== HexCer 18:1;O2/22:0;O ==

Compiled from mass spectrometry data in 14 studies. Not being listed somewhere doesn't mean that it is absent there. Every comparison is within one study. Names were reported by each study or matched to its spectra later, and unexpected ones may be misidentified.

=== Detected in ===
* cerebrum (Mus musculus)	2 studies
* blood plasma (Homo sapiens)	1 study
* jejunum lumen (Homo sapiens)	1 study
* bone (Homo sapiens)	1 study
* superior frontal grey matter (Homo sapiens)	1 study
* superior frontal white matter (Homo sapiens)	1 study
* superior parietal grey matter (Homo sapiens)	1 study
* superior parietal white matter (Homo sapiens)	1 study
* hippocampus (Homo sapiens)	1 study
* HCT116 spheroids (Homo sapiens)	1 study
* HT-29 spheroids (Homo sapiens)	1 study
* temporal cortex (Brodmann area 38) (Homo sapiens)	1 study
* brain (Mus musculus)	1 study
* brown adipose tissue (Mus musculus)	1 study
* ear skin (Mus musculus)	1 study
* eye (Mus musculus)	1 study
* feces (Mus musculus)	1 study
* skeletal muscle (Mus musculus)	1 study
* optic nerve (Mus musculus)	1 study
* inguinal adipose tissue (Mus musculus)	1 study
* perigonadal adipose tissue (Mus musculus)	1 study
* lung (Mus musculus)	1 study
* spinal cord (Mus musculus)	1 study
* hippocampus (Rattus norvegicus)	1 study
* gastrocnemius muscle (Rattus norvegicus)	1 study
* kidney (Rattus norvegicus)	1 study

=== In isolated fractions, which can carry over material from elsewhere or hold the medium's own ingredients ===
* skeletal muscle, mitochondria (Mus musculus)	1 study

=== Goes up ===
* 8 weeks of endurance training vs sedentary control — white adipose tissue of adult male F344 rats — 2.2-fold (n=5)

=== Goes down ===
* sulfatide deficiency vs control — cerebrum of adult CST fl/fl mice — 1.6-fold (n=6)